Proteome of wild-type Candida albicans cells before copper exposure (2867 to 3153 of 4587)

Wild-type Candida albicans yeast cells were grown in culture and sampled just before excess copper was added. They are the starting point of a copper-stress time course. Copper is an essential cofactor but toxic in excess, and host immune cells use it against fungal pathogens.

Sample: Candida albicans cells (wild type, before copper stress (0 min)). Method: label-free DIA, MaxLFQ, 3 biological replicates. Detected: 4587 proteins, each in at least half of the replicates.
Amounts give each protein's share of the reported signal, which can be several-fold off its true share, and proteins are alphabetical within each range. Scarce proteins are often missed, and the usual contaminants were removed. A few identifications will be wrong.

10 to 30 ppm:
ADA2 (Transcriptional adapter 2) [Q59WH0]; AIM21 (Altered inheritance of mitochondria protein 21) [Q5AP87]; AKR1 (Palmitoyltransferase AKR1) [Q5AL27]; ALK2 (Alk2p) [A0A1D8PRN7]; ALP1 (Alp1p) [Q59WG4]; ARF1 (ADP-ribosylation factor) [P22274]; ARG2 (Amino-acid acetyltransferase, mitochondrial) [Q59MB6]; ARG3 (ornithine carbamoyltransferase) [Q5ABU0]; ARH2 (NADPH-adrenodoxin reductase) [A0A1D8PH88]; ASR1 (Asr1p) [A0A1D8PEZ0]; BEM2 (Bem2p) [Q5AGW7]; BUD16 (pyridoxal kinase) [Q59MC6]; BUD31 (U2 snRNP complex subunit) [Q5APB0]; BZZ1 (Protein BZZ1) [A0A1D8PJ75]; CAALFM_C100100CA (Cardiolipin synthase) [Q5AB72]; CAALFM_C101620CA (Uncharacterized protein) [A0A1D8PCJ0]; CAALFM_C101890CA (UBX domain-containing protein) [A0A1D8PCP0]; CAALFM_C102500WA (Protein FMP32, mitochondrial) [Q5AIB4]; CAALFM_C102720WA (C2H2-type domain-containing protein) [Q5AI92]; CAALFM_C103750WA (Cytochrome b5 heme-binding domain-containing protein) [A0A1D8PD35]; CAALFM_C103870CA (Globin domain-containing protein) [A0A1D8PD58]; CAALFM_C104150CA (Nudix hydrolase domain-containing protein) [Q59VP4]; CAALFM_C104530CA (tRNA (uracil-O(2)-)-methyltransferase) [A0A1D8PDB2]; CAALFM_C104860WA (Dilute domain-containing protein) [A0A1D8PDE5]; CAALFM_C105750CA (Protein ECM5) [A0A1D8PDM2]; CAALFM_C105950CA (Uncharacterized protein) [A0A1D8PDN8]; CAALFM_C106720CA (L-2-hydroxyglutarate dehydrogenase, mitochondrial) [A0A1D8PDW7]; CAALFM_C107060CA (DUF1748 family protein) [A0A1D8PDZ3]; CAALFM_C107590CA (AP-2 complex subunit alpha) [A0A1D8PE70].
CAALFM_C107820WA (Mitochondrial thiamine pyrophosphate carrier 1) [Q5A7A9]; CAALFM_C110250CA (Uncharacterized protein) [Q5AP68]; CAALFM_C110350CA (Uncharacterized protein) [A0A1D8PEU9]; CAALFM_C110910CA (Rad60/SUMO-like domain-containing protein) [Q59WH5]; CAALFM_C111150WA (26S proteasome regulatory subunit) [Q59WK1]; CAALFM_C111250WA (Microtubule-binding protein) [Q59W48]; CAALFM_C111580WA (DOPA-dioxygenase) [Q59TT2]; CAALFM_C111720WA (Uncharacterized protein) [A0A1D8PF83]; CAALFM_C111920WA (Vta1p) [Q5A3J5]; CAALFM_C113010WA (Mitochondrial group I intron splicing factor CCM1) [A0A1D8PFL0]; CAALFM_C113750CA (Transmembrane protein) [Q5AKW5]; CAALFM_C114310WA (Deoxycytidylate deaminase) [A0A1D8PFW6]; CAALFM_C114430CA (NADP-dependent oxidoreductase domain-containing protein) [A0A1D8PFX7]; CAALFM_C200390CA (Cystathionine beta-lyase) [Q5ACX5]; CAALFM_C200540WA (Uncharacterized protein) [Q5ACZ4]; CAALFM_C200590WA (Mmc1 C-terminal domain-containing protein) [A0A1D8PG47]; CAALFM_C200770WA (AMMECR1 domain-containing protein) [Q5AD20]; CAALFM_C200810CA (Iron-sulfur protein IND1) [Q5AD24]; CAALFM_C200820WA (TrmE-type G domain-containing protein) [A0A1D8PG79]; CAALFM_C203140CA (Carboxylic ester hydrolase) [A0A1D8PGT1]; CAALFM_C203900CA (Ino eighty subunit 1) [A0A1D8PGZ6]; CAALFM_C204130WA (Rpd3L histone deacetylase complex subunit) [A0A1D8PH30]; CAALFM_C205390CA (Uncharacterized protein) [Q59ZE8]; CAALFM_C205570CA (Enoyl reductase (ER) domain-containing protein) [Q59T48]; CAALFM_C205910WA (CID domain-containing protein) [A0A1D8PHH9]; CAALFM_C205980CA (Uncharacterized protein) [A0A1D8PHJ4]; CAALFM_C206750CA (NADH dehydrogenase [ubiquinone] 1 alpha subcomplex assembly factor 3) [A0A1D8PHR7]; CAALFM_C207360WA (Trimethylguanosine synthase) [Q59U53]; CAALFM_C207810WA (L-type lectin-like domain-containing protein) [Q5A2K5].
CAALFM_C207860WA (CUE domain-containing protein) [A0A1D8PI66]; CAALFM_C207980WA (Fumarylacetoacetase-like C-terminal domain-containing protein) [A0A1D8PI10]; CAALFM_C208910CA (DUF2433 domain-containing protein) [A0A1D8PIA0]; CAALFM_C209500WA (tRNA-dihydrouridine(16/17) synthase [NAD(P)(+)]) [A0A1D8PIH5]; CAALFM_C209620WA (Protein disulfide isomerase) [A0A1D8PII5]; CAALFM_C209960WA (Sulfurtransferase) [A0A1D8PIJ8]; CAALFM_C210820CA (tRNA methylation protein) [A0A1D8PIS7]; CAALFM_C300610WA (Golgi transport complex subunit) [Q5A7S0]; CAALFM_C301310WA (ATPase) [Q5AJ72]; CAALFM_C301940CA (Uncharacterized protein) [A0A1D8PJB6]; CAALFM_C303110WA (DUF3533 domain-containing protein) [A0A1D8PJL4]; CAALFM_C303430CA (ESCRT-I subunit protein) [Q5AEC8]; CAALFM_C304510WA (DUF2423 domain-containing protein) [Q5ANJ6]; CAALFM_C305940CA (RRM domain-containing protein) [A0A1D8PKC7]; CAALFM_C306110CA (NADH/NAD(+) kinase) [A0A1D8PKE0]; CAALFM_C306260CA (Uncharacterized protein) [A0A1D8PKK5]; CAALFM_C306270CA (Uncharacterized protein) [A0A1D8PKG1]; CAALFM_C306420CA (Uncharacterized protein) [A0A1D8PKH1]; CAALFM_C306830CA (Helicase) [Q5ADM3]; CAALFM_C307770CA (CAP-Gly domain-containing protein) [A0A1D8PKW0]; CAALFM_C307820WA (Uncharacterized protein) [A0A1D8PKW1]; CAALFM_C400460CA (Translocase) [A0A1D8PL46]; CAALFM_C400750CA (Uncharacterized protein) [A0A1D8PL44]; CAALFM_C400820WA (Mitochondrial thiamine pyrophosphate carrier 1) [Q59SL4]; CAALFM_C401430CA (Uncharacterized protein) [Q5AMK4]; CAALFM_C401760WA (N-alpha-acetyltransferase 30) [Q5AMM9]; CAALFM_C402920WA (B30.2/SPRY domain-containing protein) [Q5AFA5]; CAALFM_C403200CA (Hydroxyacyl-thioester dehydratase) [A0A1D8PLR8]; CAALFM_C403370CA (SRPBCC domain-containing protein) [A0A1D8PLT3].
CAALFM_C403720CA (Fe2OG dioxygenase domain-containing protein) [A0A1D8PLW3]; CAALFM_C404300CA (Uncharacterized protein) [Q59P99]; CAALFM_C405220CA (Anaphase-promoting complex subunit 5) [A0A1D8PM98]; CAALFM_C405890WA (SelT/selW/selH selenoprotein domain-containing protein) [Q5A431]; CAALFM_C406440CA (Uncharacterized protein) [A0A1D8PML3]; CAALFM_C406670WA (CASTOR ACT domain-containing protein) [Q5A0V4]; CAALFM_C406840WA (Translin) [A0A1D8PMP5]; CAALFM_C407130WA (Uncharacterized protein) [A0A1D8PMS0]; CAALFM_C407170CA (Uncharacterized protein) [A0A1D8PMT5]; CAALFM_C500040CA (GPI-anchor transamidase subunit) [A0A1D8PMT2]; CAALFM_C500090CA (Uncharacterized protein) [A0A1D8PMU4]; CAALFM_C500100CA (Transmembrane protein) [A0A1D8PMU2]; CAALFM_C500850CA (IMS import disulfide relay-system CHCH-CHCH-like Cx9C domain-containing protein) [Q5A1L3]; CAALFM_C502410CA (Uncharacterized protein) [A0A1D8PNG1]; CAALFM_C503110CA (Sm protein F) [A0A1D8PNM3]; CAALFM_C503980WA (UspA domain-containing protein) [A0A1D8PNU5]; CAALFM_C504620CA (Membrane insertase) [A0A1D8PP09]; CAALFM_C505200CA (Uncharacterized protein) [A0A1D8PP60]; CAALFM_C600240CA (Vam7p) [A0A1D8PPA3]; CAALFM_C600930CA (Uncharacterized protein) [Q59WV8]; CAALFM_C602140WA (Rho-GAP domain-containing protein) [A0A1D8PPS8]; CAALFM_C602900CA (Putative lipoate-protein ligase A) [A0A1D8PQ09]; CAALFM_C603370WA (Uncharacterized protein) [A0A1D8PQ50]; CAALFM_C603430CA (AMP-dependent synthetase/ligase domain-containing protein) [Q5A8P6]; CAALFM_C604120CA (Spc7 kinetochore protein domain-containing protein) [A0A1D8PQB7]; CAALFM_C604260CA (NFACT RNA-binding domain-containing protein) [A0A1D8PQD9]; CAALFM_C604480CA (JAB1/MPN/MOV34 metalloenzyme domain-containing protein) [Q59RI7]; CAALFM_C604510CA (tRNA(Ile)-lysidine synthetase) [A0A1D8PQF2]; CAALFM_C700230WA (Amino acid transporter transmembrane domain-containing protein) [A0A1D8PQK4].
CAALFM_C700830CA (Uncharacterized protein) [A0A1D8PQN6]; CAALFM_C701570CA (Uncharacterized protein) [Q5AGW9]; CAALFM_C701700WA (Uncharacterized protein) [Q5AGY4]; CAALFM_C702110WA (PHD-type domain-containing protein) [A0A1D8PR21]; CAALFM_C702960CA (CobW/HypB/UreG nucleotide-binding domain-containing protein) [A0A1D8PR82]; CAALFM_C703480WA (Arf family guanine nucleotide exchange factor) [A0A1D8PRB9]; CAALFM_C703620CA (Bromo domain-containing protein) [Q59R26]; CAALFM_C703640CA (asparagine--tRNA ligase) [Q59R23]; CAALFM_C704150WA (RNA polymerase II assembly factor Rtp1 C-terminal domain-containing protein) [A0A1D8PRI9]; CAALFM_CR00090CA (NAD(P)-binding domain-containing protein) [A0A1D8PRL3]; CAALFM_CR00340CA (IMS import disulfide relay-system CHCH-CHCH-like Cx9C domain-containing protein) [A0A1D8PRP7]; CAALFM_CR00370WA (Cullin) [A0A1D8PRP1]; CAALFM_CR00670CA (tRNA:m(4)X modification enzyme TRM13) [A0A1D8PRS2]; CAALFM_CR01420WA (Transcription factor TFIIIB subunit) [Q5A9D7]; CAALFM_CR01780WA (25S rRNA (Uracil2843-N3)-methyltransferase) [A0A1D8PS23]; CAALFM_CR02030CA (rRNA (Cytosine-C5-)-methyltransferase) [Q5A962]; CAALFM_CR02300CA (VPS9 domain-containing protein) [A0A1D8PS60]; CAALFM_CR02390WA (Protein phosphatase regulator) [A0A1D8PS72]; CAALFM_CR02430CA (Uncharacterized protein) [A0A1D8PS77]; CAALFM_CR03110WA (Glutamate--tRNA ligase, mitochondrial) [A0A1D8PSE8]; CAALFM_CR03470WA (Uncharacterized protein) [Q59ZZ8]; CAALFM_CR03660CA (TRAM domain-containing protein) [A0A1D8PSJ0]; CAALFM_CR04230WA (Ribosylnicotinamide kinase) [A0A1D8PSP6]; CAALFM_CR04390CA (Uncharacterized protein) [A0A1D8PSQ6]; CAALFM_CR05700CA (Protein YIF1) [Q59PS2]; CAALFM_CR06820WA (Altered inheritance of mitochondria protein 19, mitochondrial) [A0A1D8PTC9]; CAALFM_CR07350WA (Sec39 domain-containing protein) [A0A1D8PTH2]; CAALFM_CR08410WA (C2H2-type domain-containing protein) [Q5A356]; CAALFM_CR09100CA (Pyridoxine 4-dehydrogenase) [A0A1D8PTW9].
CAALFM_CR10060WA (U2 snRNP complex subunit) [A0A1D8PU52]; CAALFM_CR10530WA (Uncharacterized protein) [A0A1D8PU90]; CDC45 (DNA replication initiation factor) [A0A1D8PTJ5]; CDC50 (Aminophospholipid translocase regulatory protein) [A0A1D8PQ78]; CHS8 (chitin synthase) [A0A1D8PJ29]; CLF1 (Pre-mRNA-splicing factor CLF1) [Q5AED6]; CNT (Cntp) [A0A1D8PHJ7]; COX19 (Cytochrome c oxidase assembly protein COX19) [Q5AL10]; CST20 (Serine/threonine-protein kinase CST20) [P0CY24]; CTA8 (Heat shock transcription factor) [Q5AQ33]; CWC26 (Pre-mRNA-splicing factor CWC26) [Q5AL13]; CWR1 (non-specific serine/threonine protein kinase) [Q59TB3]; CYB2 (L-lactate dehydrogenase (cytochrome)) [Q5AKX8]; CYR1 (Adenylate cyclase) [A0A1D8PR83]; DAO2 (Dao2p) [A0A1D8PLT7]; DML1 (Protein DML1) [Q5A2W2]; DPH1 (2-(3-amino-3-carboxypropyl)histidine synthase subunit 1) [Q59MG1]; EAF6 (Chromatin modification-related protein EAF6) [Q59QC2]; ECM14 (Inactive metallocarboxypeptidase ECM14) [A0A1D8PJK3]; ECM331 (Cell surface GPI-anchored protein ECM33) [Q5AGC4]; ENA2 (P-type Na(+) transporter) [Q5ABA1]; ENG1 (Glucan endo-1,3-beta-D-glucosidase 1) [Q5AIR7]; ERD1 (Erd1p) [A0A1D8PE66]; ERV1 (Sulfhydryl oxidase) [A0A1D8PSD6]; EST1 (Est1p) [A0A1D8PP89]; FGR34 (Fgr34p) [A0A1D8PU48]; FPK1 (non-specific serine/threonine protein kinase) [A0A1D8PI94]; FRP6 (Frp6p) [Q5A4K0]; FUN31 (non-specific serine/threonine protein kinase) [A0A1D8PKQ6].
GCN5 (Histone acetyltransferase GCN5) [Q59PZ5]; GID7 [C7_03240W_A]; GLE1 (mRNA export factor GLE1) [Q5A2J1]; GPM2 (Phosphoglycerate mutase) [Q59VM6]; GRE2 (Gre2p) [A0A1D8PHQ6]; GTR1 (GTP-binding protein) [A0A1D8PI64]; HEM14 (Protoporphyrinogen oxidase) [A0A1D8PEF0]; HIS3 (Imidazoleglycerol-phosphate dehydratase) [Q59LL5]; HOS3 (Histone deacetylase) [A0A1D8PLH8]; HSL1 (Serine/threonine-protein kinase HSL1) [Q5AG71]; HST2 (NAD-dependent protein deacetylase HST2) [Q5A985]; HYU1 (5-oxoprolinase) [A0A1D8PGR6]; INN1 (Inn1p) [A0A1D8PSB2]; INP52 (phosphoinositide 5-phosphatase) [A0A1D8PQN8]; IRE1 (non-specific serine/threonine protein kinase) [A0A1D8PE76]; ISY1 (Pre-mRNA-splicing factor ISY1) [Q59R35]; JAB1 (COP9 signalosome complex subunit 5) [Q59PG6]; JEM1 (Jem1p) [A0A1D8PIB5]; KIN28 ([RNA-polymerase]-subunit kinase) [Q5AAS1]; KSR1 (3-ketodihydrosphingosine reductase TSC10) [Q59RQ2]; LEA1 (U2 small nuclear ribonucleoprotein A') [Q5A449]; LSM8 (LSM2-LSM8 complex subunit LSM8) [A0A1D8PNJ9]; MCP1 (Mitochondrial adapter protein MCP1 transmembrane domain-containing protein) [Q5AGY8]; MED20 (Mediator of RNA polymerase II transcription subunit 20) [A0A1D8PLN4]; MED5 (Mediator of RNA polymerase II transcription subunit 5) [A0A1D8PSV9]; MED8 (Mediator of RNA polymerase II transcription subunit 8) [Q59TD3]; MFG1 (Morphogenetic regulator of filamentous growth protein 1) [Q59Y46]; MHP1 (Mhp1p) [A0A1D8PT36]; MOB2 (CBK1 kinase activator protein MOB2) [Q5ABC6].
MRE11 (Double-strand break repair protein) [A0A1D8PQT2]; MRR1 (Multidrug resistance regulator 1) [Q5A4G2]; MSB2 (Msb2p) [A0A1D8PGF8]; MSH3 (DNA mismatch repair protein MSH3) [Q59Y41]; MSS4 (1-phosphatidylinositol-4-phosphate 5-kinase) [A0A1D8PJ31]; MTO1 (tRNA modification protein) [Q5A7B1]; MVP1 (Sorting nexin MVP1) [Q3MPQ4]; NAA20 (Peptide alpha-N-acetyltransferase complex B subunit) [Q5AAR6]; NAD2 (NADH-ubiquinone oxidoreductase chain 2) [Q9B8D2]; NMD4 (Nonsense-mediated decay protein 4) [Q5AM50]; NUF2 (Probable kinetochore protein NUF2) [Q5A1Q5]; OCA1 (Putative tyrosine-protein phosphatase OCA1) [Q59XY9]; OCT1 (Mitochondrial intermediate peptidase) [Q59RK9]; ORC1 (Origin recognition complex subunit 1) [A0A1D8PCY1]; ORC2 (Origin recognition complex subunit 2) [Q5A5P1]; ORC4 (Origin recognition complex subunit 4) [A0A1D8PNC0]; ORM1 (Sphingolipid homeostasis protein) [Q5A8J7]; OYE32 (Oye32p) [A0A1D8PMP0]; PAC1 (Nuclear distribution protein PAC1) [Q5A7Q6]; PDC2 (Pdc2p) [A0A1D8PER5]; PDK2 (Protein-serine/threonine kinase) [A0A1D8PTU9]; PET100 (Pet100p) [A0A1D8PES2]; PEX1 (Peroxisomal ATPase PEX1) [A0A1D8PR43]; PEX3 (Peroxin-3) [A0A1D8PE25]; PFK26 (Pfk26p) [A0A1D8PEF9]; PHO23 (Chromatin modification-related protein) [A0A1D8PIP3]; PIN4 (Pin4p) [A0A1D8PRZ6]; PPM2 (tRNA wybutosine-synthesizing protein 4) [Q5A931]; PRB1 (Prb1p) [Q59Z57].
PRI2 (DNA primase large subunit) [A0A1D8PML0]; PRP22 (Zinc finger CCHC domain-containing protein 17) [A0A1D8PP74]; PRP39 (Prp39p) [A0A1D8PGF5]; PSF2 (DNA replication complex GINS protein PSF2) [Q59MA3]; PSP1 (Psp1p) [A0A1D8PF34]; QDR (MFS antiporter QDR1) [Q5A6P6]; RAD18 (Postreplication repair E3 ubiquitin-protein ligase RAD18) [Q5A4N5]; RAD50 (DNA repair protein RAD50) [A0A1D8PJD1]; RAD53 (Serine/threonine-protein kinase RAD53) [A0A1D8PJZ1]; RAX2 (Polarized growth protein RAX2) [A0A1D8PFE5]; RHD3 (Cell wall protein RHD3) [Q5A5U4]; RTT101 (Cullin) [A0A1D8PDR1]; SAP155 (Uncharacterized protein) [Q59QN2]; SDC1 (Sdc1p) [A0A1D8PNX3]; SDH1 (Succinate dehydrogenase [ubiquinone] flavoprotein subunit, mitochondrial) [Q5A2A1]; SEC3 (GTP-Rho binding exocyst subunit) [A0A1D8PMI1]; SEN15 (Sen15p) [A0A1D8PD63]; SFL1 (Transcription factor SFL1) [Q5A287]; SHY1 (SURF1-like protein) [Q5APC5]; SIP3 (Uncharacterized protein) [A0A1D8PD21]; SIT1 (Siderophore transporter) [Q5A2T6]; SKY1 (non-specific serine/threonine protein kinase) [A0A1D8PDS9]; SMC5 (Structural maintenance of chromosomes protein 5) [Q59UE8]; SMI1B (Smi1bp) [A0A1D8PK79]; SMX2 (Small nuclear ribonucleoprotein G) [A0A1D8PH20]; SPC25 (Probable kinetochore protein SPC25) [Q59PT6]; SPO7 (Nem1-Spo7 phosphatase regulatory subunit) [Q59T32]; SPP1 (Spp1p) [Q5AI35]; SRB7 (Mediator of RNA polymerase II transcription subunit 21) [Q5ACU4].
STU1 (Protein STU1) [Q59WD5]; SWD2 (WD-repeat containing protein) [Q59PV3]; SYF1 (Pre-mRNA-splicing factor SYF1) [A0A1D8PMK6]; SYF2 (Pre-mRNA-splicing factor SYF2) [A0A1D8PRK3]; TAF12L (TBP-associated factor 12) [A0A1D8PSN1]; TCO89 (Tco89p) [A0A1D8PDD8]; TEL1 (Serine/threonine-protein kinase TEL1) [Q5ABX0]; TRI1 (Uncharacterized protein) [A0A1D8PCC6]; TRS20 (TRAPP subunit) [Q5A920]; TRS33 (Trs33p) [Q5AH42]; UNG1 (Uracil-DNA glycosylase) [A0A1D8PKH5]; VAN1 (Van1p) [A0A1D8PKT1]; VPS11 (E3 ubiquitin-protein ligase PEP5) [A0A1D8PMF6]; VPS17 (Vacuolar protein sorting-associated protein 17) [Q5A8Z0]; VPS2 (ESCRT-III subunit protein) [Q5A501]; VPS24 (ESCRT-III subunit protein) [A0A1D8PG90]; VPS54 (Vacuolar protein sorting-associated protein 54) [A0A1D8PGA1]; VPS70 (Zinc metalloprotease) [A0A1D8PQI1]; VRP1 (Vrp1p) [A0A1D8PI26]; WHI3 (mRNA-binding protein) [A0A1D8PR24]; YAE1 (Protein YAE1) [Q9P840]; YBL053 (Topoisomerase 1-associated factor 1) [Q59NW5]; YCK22 (non-specific serine/threonine protein kinase) [A0A1D8PI35]; YHC1 (U1 small nuclear ribonucleoprotein C) [Q59P44]; YMX6 (NADH:ubiquinone reductase (non-electrogenic)) [A0A1D8PQ66]; ZNC1 (Znc1p) [A0A1D8PNA4].